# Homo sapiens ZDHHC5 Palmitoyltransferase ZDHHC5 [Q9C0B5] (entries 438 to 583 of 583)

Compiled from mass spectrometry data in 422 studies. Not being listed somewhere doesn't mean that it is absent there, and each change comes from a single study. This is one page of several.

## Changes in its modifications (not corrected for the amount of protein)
* S296 phosphorylation (Q9C0B5): vvDD-IL2 vaccinia virus infection vs mock, in human PANC-1 pancreatic carcinoma cells: 1.3× lower (n=4)
* S296 and/or S299 phosphorylation (Q9C0B5): SCF (8 min) vs untreated, in human skin-derived mast cells cultured from skin: 2.4× lower (n=3)
* S296 and/or S299 phosphorylation (Q9C0B5): SCF (8 min) vs untreated, in human skin-derived mast cells cultured from foreskin tissue: 2.4× lower (n=3)
* S296 and/or S299 phosphorylation (Q9C0B5): 10 µM ALGERNON (72 h) vs untreated, in human U251 glioblastoma cells: 1.6× lower (n=4)
* S299 phosphorylation (Q9C0B5): hypoxia and glucose deprivation vs normoxia and glucose-replete, in human 5637 bladder cancer cells: 1.9× higher (n=3)
* S299 phosphorylation (Q9C0B5): 10% serum (10 min) vs untreated, in human cardiac myocytes (HCM) in culture: 1.9× higher (n=4)
* S299 phosphorylation (Q9C0B5): 10% serum (10 min) vs untreated, in human HaCaT cells: 1.8× higher (n=4)
* S299 phosphorylation (Q9C0B5): 10% serum (10 min) vs untreated, in human ML-1 cells: 1.5× higher (n=4)
* S299 phosphorylation (Q9C0B5): vvDD-IL2 vaccinia virus infection vs mock, in human PANC-1 pancreatic carcinoma cells: 1.3× lower (n=4)
* S345 phosphorylation (Q9C0B5): 10% serum (10 min) vs untreated, in human HaCaT cells: 8× lower (n=4)
* S345 phosphorylation (Q9C0B5): cisplatin for 24 h vs untreated, V5-CT45 cells, in human OVCAR5 ovarian cancer cells: 3.1× higher (n=4)
* S362 phosphorylation (Q9C0B5): 10% serum (10 min) vs untreated, in human DLD-1 cells: 1.5× lower (n=4)
* S362 phosphorylation (Q9C0B5): 10% serum (10 min) vs untreated, in human HaCaT cells: 1.5× lower (n=4)
* S370 phosphorylation (Q9C0B5): 10% serum (10 min) vs untreated, in human HaCaT cells: 31× lower (n=4)
* S371 phosphorylation (Q9C0B5): 10% serum (10 min) vs untreated, in human cardiac myocytes (HCM) in culture: 65× lower (n=4)
* S376 phosphorylation (Q9C0B5): 10% serum (10 min) vs untreated, in human ML-1 cells: 2.3× higher (n=4)
* S380 phosphorylation (Q9C0B5): okadaic acid vs untreated, in human retinal pigment epithelial cells: 1.4× lower (n=3)
* S380 phosphorylation (Q9C0B5): DYRK1B-SFB overexpression (doxycycline, 36 h) vs DYRK1B control line, in human RPE1 epithelial cells: 1.4× higher (n=2)
* S380 phosphorylation (Q9C0B5): differentiated adipocytes (solvent) vs preadipocytes, in differentiated human SGBS adipocytes at day 12 vs human SGBS preadipocytes: 2× higher (n=4)
* S380 phosphorylation (Q9C0B5): 4 days vs 0 min of differentiation, in human pluripotent stem cells differentiating into cerebral organoids: 1.7× higher (n=4)
* S380 phosphorylation (Q9C0B5): 8 days vs 0 min of differentiation, in human pluripotent stem cells differentiating into cerebral organoids: 1.7× higher (n=4)
* S395 phosphorylation (Q9C0B5): 30 min anti-IgM stimulation vs unstimulated, both with DMSO solvent, in human BL-2 Burkitt lymphoma cells: 2.8× higher (n=2)
* S395 phosphorylation (Q9C0B5): 10% serum (10 min) vs untreated, in human BT-474 cells: 5× lower (n=4)
* S395 phosphorylation (Q9C0B5): 10% serum (10 min) vs untreated, in human DLD-1 cells: 12× lower (n=4)
* S395 phosphorylation (Q9C0B5): 10% serum (10 min) vs untreated, in human MIA PaCa-2 cells: 23× higher (n=4)
* S398 phosphorylation (Q9C0B5): hypoxia and glucose deprivation vs normoxia and glucose-replete, in human 5637 bladder cancer cells: 3.1× higher (n=3)
* S398 phosphorylation (Q9C0B5): 30 min anti-IgM stimulation vs unstimulated, both with DMSO solvent, in human BL-2 Burkitt lymphoma cells: 1.4× higher (n=2)
* S398 phosphorylation (Q9C0B5): 10% serum (10 min) vs untreated, in human BT-474 cells: 2.1× lower (n=4)
* S398 phosphorylation (Q9C0B5): 10% serum (10 min) vs untreated, in human cardiac myocytes (HCM) in culture: 5× lower (n=4)
* S398 phosphorylation (Q9C0B5): 10% serum (10 min) vs untreated, in human DLD-1 cells: 4.1× lower (n=4)
* S398 phosphorylation (Q9C0B5): 10% serum (10 min) vs untreated, in human HaCaT cells: 4.6× lower (n=4)
* S398 phosphorylation (Q9C0B5): activation for 15 min vs unstimulated, in human Jurkat T cells: 1.8× lower (n=3)
* S398 phosphorylation (Q9C0B5): activation for 6 h vs unstimulated, in human Jurkat T cells: 3.9× lower (n=3)
* S398 phosphorylation (Q9C0B5): activation for 18 h vs unstimulated, in human Jurkat T cells: 2.5× lower (n=3)
* S398 phosphorylation (Q9C0B5): 10% serum (10 min) vs untreated, in human ML-1 cells: 5.8× lower (n=4)
* S398 phosphorylation (Q9C0B5): 10 µM L41 (72 h) vs untreated, in human U251 glioblastoma cells: 1.6× higher (n=4)
* S401 phosphorylation (Q9C0B5): USP7 inhibitor (2 h) vs untreated, in human retinal pigment epithelial cells: 1.7× higher (n=3)
* S401 phosphorylation (Q9C0B5): USP7 inhibitor (4 h) vs untreated, in human retinal pigment epithelial cells: 1.6× higher (n=2)
* S401 phosphorylation (Q9C0B5): okadaic acid vs untreated, in human retinal pigment epithelial cells: 3× higher (n=3)
* S406 phosphorylation (Q9C0B5): 30 min anti-IgM stimulation vs unstimulated, both with DMSO solvent, in human BL-2 Burkitt lymphoma cells: 2.1× higher (n=2)
* S406 phosphorylation (Q9C0B5): USP7 inhibitor (2 h) vs untreated, in human retinal pigment epithelial cells: 1.4× higher (n=3)
* S409 phosphorylation (Q9C0B5): bFGF (50 ng/ml, 5 min) vs PBS, both with DMSO pretreatment, in human D425 medulloblastoma cells: 1.7× higher (n=3)
* S409 phosphorylation (Q9C0B5): bFGF (50 ng/ml, 5 min) vs PBS, both with Prostetin pretreatment, in human D425 medulloblastoma cells: 1.7× higher (n=3)
* S409 phosphorylation (Q9C0B5): 10% serum (10 min) vs untreated, in human DLD-1 cells: 3.4× higher (n=4)
* S409 phosphorylation (Q9C0B5): MRTX1257 (24 h) vs DMSO, in human NCI-H358 lung cancer cells: 1.5× lower (n=4)
* S409 phosphorylation (Q9C0B5): doxycycline-induced KRAS G12D vs vehicle, in human iPSC-derived alveolar epithelial type 2 cells carrying doxycycline-inducible KRAS G12D: 1.4× lower (n=4)
* S409 phosphorylation (Q9C0B5): 10% serum (10 min) vs untreated, in human ML-1 cells: 4.3× higher (n=4)
* S409 phosphorylation (Q9C0B5): brigatinib (2.5 µM, 1 h) vs untreated, in human OVCAR-8 ovarian cancer cells: 1.6× lower (n=3)
* S409 phosphorylation (Q9C0B5): brigatinib (2.5 µM, 24 h) vs untreated, in human OVCAR-8 ovarian cancer cells: 1.7× lower (n=3)
* S409 phosphorylation (Q9C0B5): vvDD-IL2 vaccinia virus infection vs mock, in human PANC-1 pancreatic carcinoma cells: 1.4× higher (n=4)
* S409 phosphorylation (Q9C0B5): 4 days vs 0 min of differentiation, in human pluripotent stem cells differentiating into cerebral organoids: 1.7× lower (n=4)
* S409 phosphorylation (Q9C0B5): 8 days vs 0 min of differentiation, in human pluripotent stem cells differentiating into cerebral organoids: 1.3× lower (n=4)
* S409 phosphorylation (Q9C0B5): MRTX1257 (24 h) vs DMSO, in human SW837 colorectal cancer cells: 1.5× lower (n=4)
* S409 phosphorylation (Q9C0B5): trametinib (1 µM, 2 h) vs DMSO, in human WM239a melanoma cells stably expressing BRAF V600E: 2.1× lower (n=4)
* S415 phosphorylation (Q9C0B5): 10% serum (10 min) vs untreated, in human BT-474 cells: 31× lower (n=4)
* S415 phosphorylation (Q9C0B5): 10% serum (10 min) vs untreated, in human ML-1 cells: 3.1× lower (n=4)
* S415 and/or S425 phosphorylation (Q9C0B5): doxycycline-induced KRAS G12D vs vehicle, in human iPSC-derived alveolar epithelial type 2 cells carrying doxycycline-inducible KRAS G12D: 1.3× lower (n=4)
* S425 phosphorylation (Q9C0B5): ionizing irradiation vs not irradiated, RICTOR knockdown, in human ACHN kidney cancer cells with RICTOR shRNA: 13× higher (n=4)
* S425 phosphorylation (Q9C0B5): 10% serum (10 min) vs untreated, in human HaCaT cells: 1.8× lower (n=4)
* S425 phosphorylation (Q9C0B5): USP7 inhibitor (4 h) vs untreated, in human retinal pigment epithelial cells: 2.4× higher (n=2)
* S425 phosphorylation (Q9C0B5): 10 µM ALGERNON (72 h) vs untreated, in human U251 glioblastoma cells: 2.4× lower (n=4)
* S428 phosphorylation (Q9C0B5): cisplatin for 24 h vs untreated, V5-CT45 cells, in human OVCAR5 ovarian cancer cells: 2.2× higher (n=4)
* S429 phosphorylation (Q9C0B5): cisplatin for 24 h vs untreated, V5-CT45 cells, in human OVCAR5 ovarian cancer cells: 2.3× higher (n=4)
* S432 phosphorylation (Q9C0B5): CT45 siRNA vs control siRNA, untreated, in human 59M ovarian cancer cells: 2.1× lower (n=4)
* S432 phosphorylation (Q9C0B5): USP7 inhibitor (2 h) vs untreated, in human retinal pigment epithelial cells: 2.8× higher (n=3)
* S432 phosphorylation (Q9C0B5): USP7 inhibitor (4 h) vs untreated, in human retinal pigment epithelial cells: 3× higher (n=2)
* S432 phosphorylation (Q9C0B5): okadaic acid vs untreated, in human retinal pigment epithelial cells: 1.4× higher (n=3)
* S455 phosphorylation (Q9C0B5): DYRK1B-SFB overexpression (doxycycline, 36 h) vs DYRK1B control line, in human RPE1 epithelial cells: 1.4× higher (n=2)
* S529 phosphorylation (Q9C0B5): hypoxia and glucose deprivation vs normoxia and glucose-replete, in human 5637 bladder cancer cells: 4.6× higher (n=3)
* S529 phosphorylation (Q9C0B5): CRP-XL (10 µg/ml, 5 min) vs resting, in washed blood platelets from healthy adult volunteers: 2.4× lower (n=5)
* S529 phosphorylation (Q9C0B5): 10% serum (10 min) vs untreated, in human cardiac myocytes (HCM) in culture: 2× lower (n=4)
* S529 phosphorylation (Q9C0B5): 10% serum (10 min) vs untreated, in human ML-1 cells: 2.6× lower (n=4)
* S529 phosphorylation (Q9C0B5): lapatinib (24 h) vs DMSO, in human OE19 oesophageal adenocarcinoma cells: 4.9× lower (n=3)
* S529 phosphorylation (Q9C0B5): DYRK1A(WT)-SFB overexpression vs parental, in human RPE-1 retinal pigment epithelial cells: 2× higher (n=4)
* S529 phosphorylation (Q9C0B5): kinase-dead DYRK1A(K188R)-SFB vs wild-type DYRK1A-SFB overexpression, in human RPE-1 retinal pigment epithelial cells: 2.6× lower (n=4)
* S529 phosphorylation (Q9C0B5): SCF (8 min) vs untreated, in human skin-derived mast cells cultured from skin: 3× lower (n=3)
* S543 phosphorylation (Q9C0B5): 30 min anti-IgM stimulation vs unstimulated, both with DMSO solvent, in human BL-2 Burkitt lymphoma cells: 1.9× higher (n=2)
* S554 phosphorylation (Q9C0B5): MRTX1257 (72 h) vs DMSO, in human NCI-H358 lung cancer cells: 1.5× higher (n=4)
* S554 phosphorylation (Q9C0B5): 500 nM HSND80 (24 h) vs DMSO, in human MDA-MB-231 breast cancer cells: 1.7× higher (n=4)
* S554 phosphorylation (Q9C0B5): 2 µM rosiglitazone vs solvent control, in differentiated human SGBS adipocytes at day 12: 2.5× lower (n=4)
* S554 phosphorylation (Q9C0B5): differentiated adipocytes (solvent) vs preadipocytes, in differentiated human SGBS adipocytes at day 12 vs human SGBS preadipocytes: 4.7× higher (n=4)
* S554 phosphorylation (Q9C0B5): SCF (8 min) vs untreated, in human skin-derived mast cells cultured from skin: 1.8× lower (n=3)
* S554 phosphorylation (Q9C0B5): SCF (30 min) vs untreated, in human skin-derived mast cells cultured from skin: 2.1× lower (n=3)
* S554 phosphorylation (Q9C0B5): SCF (8 min) vs untreated, in human skin-derived mast cells cultured from foreskin tissue: 1.8× lower (n=3)
* S554 phosphorylation (Q9C0B5): SCF (30 min) vs untreated, in human skin-derived mast cells cultured from foreskin tissue: 2.1× lower (n=3)
* S554 phosphorylation (Q9C0B5): LB-100 (4 µM, 12 h) vs untreated, in human SW-480 colorectal adenocarcinoma cells: 1.6× lower (n=4)
* S569 phosphorylation (Q9C0B5): 10% serum (10 min) vs untreated, in human HaCaT cells: 9.8× higher (n=4)
* S585 phosphorylation (Q9C0B5): bFGF (50 ng/ml, 5 min) vs PBS, both with DMSO pretreatment, in human D425 medulloblastoma cells: 1.6× higher (n=3)
* S585 phosphorylation (Q9C0B5): bFGF (50 ng/ml, 5 min) vs PBS, both with Prostetin pretreatment, in human D425 medulloblastoma cells: 1.4× higher (n=3)
* S585 phosphorylation (Q9C0B5): SCF (8 min) vs untreated, in human skin-derived mast cells cultured from skin: quantified only in SCF 8 min (n=3)
* S585 phosphorylation (Q9C0B5): SCF (30 min) vs untreated, in human skin-derived mast cells cultured from skin: quantified only in SCF 30 min (n=3)
* S585 phosphorylation (Q9C0B5): SCF (8 min) vs untreated, in human skin-derived mast cells cultured from foreskin tissue: quantified only in SCF 8 min (n=3)
* S585 phosphorylation (Q9C0B5): SCF (30 min) vs untreated, in human skin-derived mast cells cultured from foreskin tissue: quantified only in SCF 30 min (n=3)
* S586 phosphorylation (Q9C0B5): vvDD-IL2 vaccinia virus infection vs mock, in human PANC-1 pancreatic carcinoma cells: 1.7× higher (n=4)
* S593 phosphorylation (Q9C0B5): MRTX1257 (24 h) vs DMSO, in human NCI-H358 lung cancer cells: 1.5× higher (n=4)
* S593 phosphorylation (Q9C0B5): copanlisib (24 h) vs vehicle control (24 h), in human pancreatic ductal adenocarcinoma cells: 2.2× lower (n=3)
* S593 phosphorylation (Q9C0B5): copanlisib plus subasumstat (24 h) vs vehicle control (24 h), in human pancreatic ductal adenocarcinoma cells: 2× lower (n=3)
* S593 phosphorylation (Q9C0B5): LB-100 (4 µM, 12 h) vs untreated, in human SW-480 colorectal adenocarcinoma cells: 3.2× lower (n=4)
* S621 phosphorylation (Q9C0B5): MRTX1257 (72 h) vs DMSO, in human NCI-H358 lung cancer cells: 1.3× higher (n=4)
* S621 phosphorylation (Q9C0B5): vvDD-IL2 vaccinia virus infection vs mock, in human PANC-1 pancreatic carcinoma cells: 1.3× higher (n=4)
* S621 phosphorylation (Q9C0B5): DYRK1A(WT)-SFB overexpression vs parental, in human RPE-1 retinal pigment epithelial cells: 1.6× higher (n=4)
* S621 phosphorylation (Q9C0B5): kinase-dead DYRK1A(K188R)-SFB vs wild-type DYRK1A-SFB overexpression, in human RPE-1 retinal pigment epithelial cells: 1.5× lower (n=4)
* S639 phosphorylation (Q9C0B5): 30 min anti-IgM stimulation vs unstimulated, both with DMSO solvent, in human BL-2 Burkitt lymphoma cells: 1.5× higher (n=2)
* S679 phosphorylation (Q9C0B5): vvDD-IL2 vaccinia virus infection vs mock, in human PANC-1 pancreatic carcinoma cells: 1.3× higher (n=4)
* S682 phosphorylation (Q9C0B5): 10% serum (10 min) vs untreated, in human DLD-1 cells: 11× higher (n=4)
* S684 phosphorylation (Q9C0B5): 10% serum (10 min) vs untreated, in human cardiac myocytes (HCM) in culture: 2.8× lower (n=4)
* S684 phosphorylation (Q9C0B5): 10% serum (10 min) vs untreated, in human DLD-1 cells: 3.7× lower (n=4)
* S684 phosphorylation (Q9C0B5): 10% serum (10 min) vs untreated, in human HaCaT cells: 3.9× lower (n=4)
* S684 phosphorylation (Q9C0B5): 14H SGK inhibitor vs DMSO, both with IGF1, in human HEK293 cells: 1.7× lower (n=3)
* S684 phosphorylation (Q9C0B5): monkeypox virus infection (24 h) vs mock, in human foreskin fibroblast HFF-1 cells: 2.3× higher (n=5)
* S684 phosphorylation (Q9C0B5): 10% serum (10 min) vs untreated, in human ML-1 cells: 2.1× lower (n=4)
* S684 phosphorylation (Q9C0B5): cisplatin for 24 h vs untreated, V5 control cells, in human OVCAR5 ovarian cancer cells: 1.7× higher (n=4)
* S684 phosphorylation (Q9C0B5): cisplatin for 24 h vs untreated, V5-CT45 cells, in human OVCAR5 ovarian cancer cells: 1.8× higher (n=4)
* S684 phosphorylation (Q9C0B5): 2 µM rosiglitazone vs solvent control, in differentiated human SGBS adipocytes at day 12: quantified only in solvent (n=4)
* S684 phosphorylation (Q9C0B5): differentiated adipocytes (solvent) vs preadipocytes, in differentiated human SGBS adipocytes at day 12 vs human SGBS preadipocytes: quantified only in solvent (n=4)
* S694 phosphorylation (Q9C0B5): MRTX1257 (24 h) vs DMSO, in human MIA PaCa-2 pancreatic cancer cells: 1.3× lower (n=4)
* S694 and/or T696 phosphorylation (Q9C0B5): 2 µM rosiglitazone vs solvent control, in differentiated human SGBS adipocytes at day 12: 2× lower (n=4)
* S694 and/or T696 phosphorylation (Q9C0B5): differentiated adipocytes (solvent) vs preadipocytes, in differentiated human SGBS adipocytes at day 12 vs human SGBS preadipocytes: 4× higher (n=4)
* S704 phosphorylation (Q9C0B5): 10% serum (10 min) vs untreated, in human cardiac myocytes (HCM) in culture: 1.8× higher (n=4)
* S704 phosphorylation (Q9C0B5): 10% serum (10 min) vs untreated, in human DLD-1 cells: 23× higher (n=4)
* S704 phosphorylation (Q9C0B5): 10% serum (10 min) vs untreated, in human ML-1 cells: 2.8× higher (n=4)
* S714 phosphorylation (Q9C0B5): vvDD-IL2 vaccinia virus infection vs mock, in human PANC-1 pancreatic carcinoma cells: 1.4× higher (n=4)
* T279 phosphorylation (Q9C0B5): 10% serum (10 min) vs untreated, in human ML-1 cells: 3.9× higher (n=4)
* T348 phosphorylation (Q9C0B5): hypoxia and glucose deprivation vs normoxia and glucose-replete, in human 5637 bladder cancer cells: 2.6× higher (n=3)
* T348 phosphorylation (Q9C0B5): CRP-XL (10 µg/ml, 5 min) vs resting, in washed blood platelets from healthy adult volunteers: 1.7× lower (n=5)
* T348 phosphorylation (Q9C0B5): cisplatin for 24 h vs untreated, V5 control cells, in human OVCAR5 ovarian cancer cells: 2× higher (n=4)
* T348 phosphorylation (Q9C0B5): cisplatin for 24 h vs untreated, V5-CT45 cells, in human OVCAR5 ovarian cancer cells: 2.8× higher (n=4)
* T348 phosphorylation (Q9C0B5): DYRK1A(WT)-SFB overexpression vs parental, in human RPE-1 retinal pigment epithelial cells: 1.3× higher (n=4)
* T348 phosphorylation (Q9C0B5): kinase-dead DYRK1A(K188R)-SFB vs wild-type DYRK1A-SFB overexpression, in human RPE-1 retinal pigment epithelial cells: 1.3× lower (n=4)
* T348 phosphorylation (Q9C0B5): LB-100 (4 µM, 12 h) vs untreated, in human SW-480 colorectal adenocarcinoma cells: 1.6× lower (n=4)
* T348 phosphorylation (Q9C0B5): hypoxia and glucose deprivation vs normoxia and glucose-replete, in human T24 bladder cancer cells: 2.8× higher (n=3)
* T411 phosphorylation (Q9C0B5): 10% serum (10 min) vs untreated, in human DLD-1 cells: 55× lower (n=4)
* T411 phosphorylation (Q9C0B5): 10% serum (10 min) vs untreated, in human HepG2 cells: 17× lower (n=4)
* T411 phosphorylation (Q9C0B5): 10% serum (10 min) vs untreated, in human ML-1 cells: 33× lower (n=4)
* T411 phosphorylation (Q9C0B5): 2 µM rosiglitazone vs solvent control, in differentiated human SGBS adipocytes at day 12: 3.1× lower (n=4)
* T411 phosphorylation (Q9C0B5): differentiated adipocytes (solvent) vs preadipocytes, in differentiated human SGBS adipocytes at day 12 vs human SGBS preadipocytes: 3.1× higher (n=4)
* T436 phosphorylation (Q9C0B5): ZNF217 knockout vs wild type, in human RC-K8 lymphoma cell clones: 2.8× higher (n=4)
* T524 phosphorylation (Q9C0B5): lapatinib (24 h) vs DMSO, in human OE19 oesophageal adenocarcinoma cells: 2.7× lower (n=3)
* T574 phosphorylation (Q9C0B5): HBSS starvation (1 h) vs fed DMEM, in human A549 cells: 2.1× lower (n=6)
* T583 phosphorylation (Q9C0B5): 30 min anti-IgM stimulation vs unstimulated, both with DMSO solvent, in human BL-2 Burkitt lymphoma cells: 2.6× higher (n=2)
* T659 phosphorylation (Q9C0B5): 10% serum (10 min) vs untreated, in human BT-474 cells: 2× higher (n=4)
* T659 phosphorylation (Q9C0B5): 10% serum (10 min) vs untreated, in human cardiac myocytes (HCM) in culture: 3.3× higher (n=4)
* T659 phosphorylation (Q9C0B5): 10% serum (10 min) vs untreated, in human DLD-1 cells: 2.9× higher (n=4)
* T659 phosphorylation (Q9C0B5): 10% serum (10 min) vs untreated, in human HepG2 cells: 2.8× higher (n=4)
* T659 phosphorylation (Q9C0B5): 10% serum (10 min) vs untreated, in human ML-1 cells: 2.7× higher (n=4)
* Y533 phosphorylation (Q9C0B5): copanlisib plus subasumstat (24 h) vs vehicle control (24 h), in human pancreatic ductal adenocarcinoma cells: 2.9× lower (n=3)